Title: Eif3l – Eukaryotic translation initiation factor 3 subunit L in Rattus norvegicus

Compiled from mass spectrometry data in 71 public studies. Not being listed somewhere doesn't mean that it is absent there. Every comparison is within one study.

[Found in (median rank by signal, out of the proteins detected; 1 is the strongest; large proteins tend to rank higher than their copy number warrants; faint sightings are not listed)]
  heart primordium — #360 of 7200 (1 study)
  RCS cells — #270 of 3400 (1 study)
  primitive heart tube — #440 of 7100 (1 study)
  cardiomyocyte-neuron co-culture — #310 of 2500 (1 study)
  cultured neuronal cells — #530 of 6300 (1 study)
  thymus — #540 of 3800 (1 study)
  R28 cells — #570 of 4200 (1 study)
  biotube graft — #370 of 1600 (1 study)
  NR8383 cells — #720 of 6000 (1 study)
  astrocytes — #560 of 3700 (1 study)
  prostate — #590 of 3900 (1 study)
  PC12 cells — #580 of 3700 (2 studies, 560 to 600)
  cardiac fibroblasts — #540 of 2800 (1 study)
  neurointermediate lobe of pituitary — #890 of 7400 (2 studies, 730 to 1000)
  INS-1E cells — #860 of 6300 (2 studies, 840 to 880)
  glomerulus — #1200 of 6200 (1 study)
  ovary — #740 of 2400 (1 study)
  INS-1 cells — #1100 of 5000 (1 study)
  submandibular gland — #1100 of 4700 (1 study)
  right atrium — #1200 of 5700 (1 study)
  left atrium — #1300 of 5600 (1 study)
  oligodendrocyte precursor cells — #1000 of 3400 (1 study)
  cardiomyocytes — #1100 of 4000 (3 studies, 620 to 1300)
  kidney tubules — #1300 of 5900 (1 study)
  bone marrow mesenchymal stromal cells — #1500 of 7300 (1 study)
  left ventricle — #1300 of 5400 (1 study)
  testis — #1200 of 4400 (2 studies, 1100 to 1300)
  liver — #1100 of 3600 (8 studies, middle half 940 to 1300)
  nucleus accumbens — #1400 of 5900 (2 studies, 1200 to 1600)
  lung — #1600 of 7600 (2 studies, 1600 to 1700)
  cortical neurons — #1100 of 3300 (2 studies, 870 to 1300)
  right ventricle — #1400 of 5300 (1 study)
  kidney — #1600 of 6200 (4 studies, 1100 to 1600)
  heart — #1500 of 5500 (4 studies, 930 to 2000)
  medial prefrontal cortex — #1400 of 4500 (1 study)
  spinal cord — #1800 of 6700 (2 studies, 430 to 3200)
  frontal cortex — #1700 of 5800 (2 studies, 1000 to 2400)
  heart left ventricle — #1400 of 3300 (4 studies, 1200 to 2600)
  cochlea — #1100 of 2000 (1 study)
  hippocampus — #1800 of 4800 (7 studies, 1400 to 2600)
  primary hepatocytes — #1300 of 2200 (1 study)
  skeletal muscle — #1700 of 3400 (1 study)
  trigeminal ganglion — #2000 of 4800 (1 study)
  medial amygdala — #2000 of 4500 (1 study)
  cerebral cortex — #1900 of 3900 (1 study)
  brain — #1900 of 3900 (3 studies, 1800 to 2000)
  Sertoli cells — #2100 of 4400 (1 study)
  atrial cardiomyocytes — #2200 of 4400 (1 study)
  neocortex — #1900 of 3300 (1 study)
  spermatids — #2200 of 4200 (1 study)
  cerebellum molecular layer — #2600 of 5100 (1 study)
  cerebellar white matter — #2700 of 4900 (1 study)
  spermatocytes — #2600 of 4300 (1 study)

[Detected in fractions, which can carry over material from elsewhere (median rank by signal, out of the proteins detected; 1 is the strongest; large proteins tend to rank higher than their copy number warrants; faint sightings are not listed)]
  INS-1E cells, membranes — #620 of 9300 (1 study)
  INS-1E cells, nucleus — #980 of 9300 (1 study)
  INS-1E cells, cytoplasm — #960 of 6800 (1 study)
  cultured neuronal cells, culture medium — #630 of 2900 (1 study)
  frontal cortex, synaptosomes — #1600 of 6700 (1 study)
  liver, microsomes — #1600 of 5400 (1 study)

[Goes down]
  Torin1 vs untreated, wild type, in rat RCS chondrosarcoma cells: 1.5-fold (n=4)

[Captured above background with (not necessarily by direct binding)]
  AKAP2 immunoprecipitation vs control IgG, in anti-AKAP2 immunoprecipitations from primary rat cardiac fibroblasts: 3-fold (n=3)

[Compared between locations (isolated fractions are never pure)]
  defect callus with scaffold vs contralateral bone, diabetic rats, 21 days, in femoral bone tissue of rats: 1.8-fold lower (n=4)